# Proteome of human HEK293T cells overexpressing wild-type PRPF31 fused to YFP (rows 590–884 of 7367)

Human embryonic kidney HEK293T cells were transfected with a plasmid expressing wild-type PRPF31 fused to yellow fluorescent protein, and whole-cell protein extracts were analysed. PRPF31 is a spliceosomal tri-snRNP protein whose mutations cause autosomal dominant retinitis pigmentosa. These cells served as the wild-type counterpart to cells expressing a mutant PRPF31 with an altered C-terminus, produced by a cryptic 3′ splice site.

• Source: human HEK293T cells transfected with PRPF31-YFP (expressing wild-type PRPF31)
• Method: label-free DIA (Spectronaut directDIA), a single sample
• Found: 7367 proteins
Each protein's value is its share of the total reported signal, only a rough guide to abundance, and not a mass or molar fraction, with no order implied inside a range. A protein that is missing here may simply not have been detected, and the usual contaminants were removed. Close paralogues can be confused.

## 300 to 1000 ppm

| Gene name | Accession |
| --- | --- |
| AHSA1 | O95433 |
| DNM2 | P50570 |
| IGF2BP1 | Q9NZI8 |
| NAA15 | Q9BXJ9 |
| PSMD2 | Q13200 |
| SAR1A | Q9NR31 |
| SNRNP40 | Q96DI7 |
| UBE2I | P63279 |
| UBE2K | P61086 |

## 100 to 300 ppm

| Symbol | Accession |
| --- | --- |
| AARS1 | P49588 |
| ABCF1 | Q8NE71 |
| ACAA2 | P42765 |
| ACADM | P11310 |
| ACIN1 | Q9UKV3 |
| ACP1 | P24666 |
| ACTL6A | O96019 |
| ACTR1B | P42025 |
| ACTR2 | P61160 |
| ACTR3 | P61158 |
| ADH5 | P11766 |
| ADK | P55263 |
| ADSL | P30566 |
| AIMP1 | Q12904 |
| AIMP2 | Q13155 |
| AKR7A2 | O43488 |
| ALDH7A1 | P49419 |
| ALDH9A1 | P49189 |
| AP1B1 | Q10567 |
| APMAP | Q9HDC9 |
| ARCN1 | P48444 |
| ATP5MG | O75964 |
| ATP6V1A | P38606 |
| BAG6 | P46379 |
| BBS9 | Q3SYG4 |
| BCCIP | Q9P287 |
| BCLAF1 | Q9NYF8 |
| BLVRA | P53004 |
| BRIX1 | Q8TDN6 |
| BTF3 | P20290 |
| BTF3L4 | Q96K17 |
| BYSL | Q13895 |
| BZW2 | Q9Y6E2 |
| CA2 | P00918 |
| CAPRIN1 | Q14444 |
| CDC5L | Q99459 |
| CDKN2A | P42771 |
| CHD4 | Q14839 |
| CKM | P06732 |
| CMPK1 | P30085 |
| CNDP2 | Q96KP4 |
| COPB1 | P53618 |
| COPS6 | Q7L5N1 |
| COX5A | P20674 |
| COX5B | P10606 |
| COX6C | P09669 |
| CPNE1 | Q99829 |
| CPNE3 | O75131 |
| CPSF6 | Q16630 |
| CSNK2B | P67870 |
| CTSD | P07339 |
| CYB5R3 | P00387 |
| DARS2 | Q6PI48 |
| DCTN2 | Q13561 |
| DCXR | Q7Z4W1 |
| DDAH1 | O94760 |
| DDX18 | Q9NVP1 |
| DDX50 | Q9BQ39 |
| DHX30 | Q7L2E3 |
| DHX33 | Q9H6R0 |
| DIS3 | Q9Y2L1 |
| DLAT | P10515 |
| DLST | P36957 |
| DNAJA2 | O60884 |
| DNAJC7 | Q99615 |
| DNM1L | O00429 |
| DNMT1 | P26358 |
| DPYSL2 | Q16555 |
| DRG1 | Q9Y295 |
| DSTN | P60981 |
| DTYMK | P23919 |
| EBP | Q15125 |
| ECH1 | Q13011 |
| EEF1E1 | O43324 |
| EIF1AY | O14602 |
| EIF3J | O75822 |
| EIF3L | Q9Y262 |
| EIF3M | Q7L2H7 |
| EIF4G2 | P78344 |
| EIF4G3 | O43432 |
| EIF4H | Q15056 |
| EIF5 | P55010 |
| EIF5B | O60841 |
| ENSA | O43768 |
| EPPK1 | P58107 |
| EWSR1 | Q01844 |
| FH | P07954 |
| FKBP1A | P62942 |
| FLNB | O75369 |
| FUBP3 | Q96I24 |
| G3BP2 | Q9UN86 |
| GARS1 | P41250 |
| GATD3 | P0DPI2 |
| GCN1 | Q92616 |
| GET3 | O43681 |
| GLA | P06280 |
| GLOD4 | Q9HC38 |
| GNL3 | Q9BVP2 |
| GPS1 | Q13098 |
| GRPEL1 | Q9HAV7 |
| GSR | P00390 |
| GTPBP4 | Q9BZE4 |
| H2AC21 | Q8IUE6 |
| HADH | Q16836 |
| HDAC2 | Q92769 |
| HDLBP | Q00341 |
| HK1 | P19367 |
| HM13 | Q8TCT9 |
| HMGB1 | P09429 |
| HMGB2 | P26583 |
| HMGB3 | O15347 |
| HNRNPUL2 | Q1KMD3 |
| HSD17B12 | Q53GQ0 |
| HSD17B4 | P51659 |
| HSPA4L | O95757 |
| HYOU1 | Q9Y4L1 |
| IDE | P14735 |
| IDH2 | P48735 |
| IDH3A | P50213 |
| IMMT | Q16891 |
| IQGAP1 | P46940 |
| IRS4 | O14654 |
| ISOC1 | Q96CN7 |
| JPT1 | Q9UK76 |
| KARS1 | Q15046 |
| KCTD12 | Q96CX2 |
| KIF5B | P33176 |
| KPNA3 | O00505 |
| KPNA6 | O60684 |
| LAMP1 | P11279 |
| LAMP2 | P13473 |
| LARP1 | Q6PKG0 |
| LCP1 | P13796 |
| LMAN2 | Q12907 |
| LMNA | P02545 |
| LSM3 | P62310 |
| LSM4 | Q9Y4Z0 |
| LSM8 | O95777 |
| LUC7L | Q9NQ29 |
| MAGOHB | Q96A72 |
| MAP4 | P27816 |
| MAPK1 | P28482 |
| MAT2B | Q9NZL9 |
| MCTS1 | Q9ULC4 |
| ME2 | P23368 |
| MGST1 | P10620 |
| MSH2 | P43246 |
| MSH6 | P52701 |
| MT-CO2 | P00403 |
| MTREX | P42285 |
| MYG1 | Q9HB07 |
| MYH11 | P35749 |
| MYL6B | P14649 |
| NAA10 | P41227 |
| NAMPT | P43490 |
| NARS1 | O43776 |
| NCAPD2 | Q15021 |
| NDUFS3 | O75489 |
| NIP7 | Q9Y221 |
| NOLC1 | Q14978 |
| NPM3 | O75607 |
| NSA2 | O95478 |
| NSDHL | Q15738 |
| NSF | P46459 |
| NUCKS1 | Q9H1E3 |
| NUDT21 | O43809 |
| NUDT5 | Q9UKK9 |
| NUP155 | O75694 |
| NUTF2 | P61970 |
| OTUB1 | Q96FW1 |
| PAFAH1B1 | P43034 |
| PAFAH1B2 | P68402 |
| PAIP1 | Q9H074 |
| PCBD1 | P61457 |
| PDAP1 | Q13442 |
| PDHA1 | P08559 |
| PEPD | P12955 |
| PES1 | O00541 |
| PFDN1 | O60925 |
| PFDN2 | Q9UHV9 |
| PFDN6 | O15212 |
| PFN2 | P35080 |
| PGRMC2 | O15173 |
| PLD3 | Q8IV08 |
| PMPCA | Q10713 |
| PNN | Q9H307 |
| PPIL1 | Q9Y3C6 |
| PPM1G | O15355 |
| PPP1CB | P62140 |
| PPP1CC | P36873 |
| PRDX5 | P30044 |
| PRPS1 | P60891 |
| PRPS2 | P11908 |
| PSIP1 | O75475 |
| PSMB5 | P28074 |
| PSMC2 | P35998 |
| PSMC6 | P62333 |
| PSMD1 | Q99460 |
| PSMD13 | Q9UNM6 |
| PSMD4 | P55036 |
| PSMD6 | Q15008 |
| PSMD7 | P51665 |
| PSME1 | Q06323 |
| PSPC1 | Q8WXF1 |
| PTBP2 | Q9UKA9 |
| PTRHD1 | Q6GMV3 |
| PYGM | P11217 |
| RAB6A | P20340 |
| RANBP3 | Q9H6Z4 |
| RBM39 | Q14498 |
| RBM4B | Q9BQ04 |
| RPA1 | P27694 |
| RPA2 | P15927 |
| RPA3 | P35244 |
| RPL37A | P61513 |
| RPS24 | P62847 |
| RRP1 | P56182 |
| RRP12 | Q5JTH9 |
| RTN4 | Q9NQC3 |
| RTRAF | Q9Y224 |
| SAFB | Q15424 |
| SEC61B | P60468 |
| SEPTIN7 | Q16181 |
| SF3B6 | Q9Y3B4 |
| SGTA | O43765 |
| SLC25A1 | P53007 |
| SLC25A11 | Q02978 |
| SLC2A1 | P11166 |
| SLIRP | Q9GZT3 |
| SMARCA1 | P28370 |
| SMC1A | Q14683 |
| SMC3 | Q9UQE7 |
| SMS | P52788 |
| SNRPA | P09012 |
| SNRPC | P09234 |
| SNRPF | P62306 |
| SNU13 | P55769 |
| SPTAN1 | Q13813 |
| SPTBN1 | Q01082 |
| SRI | P30626 |
| SSR1 | P43307 |
| STOML2 | Q9UJZ1 |
| STRAP | Q9Y3F4 |
| STT3A | P46977 |
| STUB1 | Q9UNE7 |
| SUCLA2 | Q9P2R7 |
| SUGT1 | Q9Y2Z0 |
| SUMO1 | P63165 |
| SUPT5H | O00267 |
| SURF4 | O15260 |
| TCERG1 | O14776 |
| TECR | Q9NZ01 |
| TFG | Q92734 |
| TFRC | P02786 |
| THRAP3 | Q9Y2W1 |
| TIMM50 | Q3ZCQ8 |
| TMED10 | P49755 |
| TMEM109 | Q9BVC6 |
| TNPO2 | O14787 |
| TOMM20 | Q15388 |
| TOMM22 | Q9NS69 |
| TPM4 | P67936 |
| TSPAN3 | O60637 |
| TTLL12 | Q14166 |
| TUBB2B | Q9BVA1 |
| TUBB6 | Q9BUF5 |
| TXNDC17 | Q9BRA2 |
| TXNDC5 | Q8NBS9 |
| UBAP2L | Q14157 |
| UBE2L3 | P68036 |
| UPF1 | Q92900 |
| UQCC3 | Q6UW78 |
| UQCRC1 | P31930 |
| UQCRC2 | P22695 |
| VAT1 | Q99536 |
| VPS35 | Q96QK1 |
| VRK1 | Q99986 |
| WARS1 | P23381 |
| WDR1 | O75083 |
| WDR18 | Q9BV38 |
| WDR43 | Q15061 |
| WDR77 | Q9BQA1 |
| XRN2 | Q9H0D6 |
| YBX3 | P16989 |
| ZFR | Q96KR1 |
| ZNF207 | O43670 |